Chaperone dnaK (NCU09485) in Neurospora crassa

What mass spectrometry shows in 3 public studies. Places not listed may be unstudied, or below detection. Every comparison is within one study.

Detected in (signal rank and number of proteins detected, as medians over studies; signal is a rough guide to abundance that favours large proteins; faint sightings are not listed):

mycelium	#120 of 3600 (1 study)
conidia	#270 of 3600 (1 study)
cultured cells	#580 of 3200 (2 studies, 510 to 640)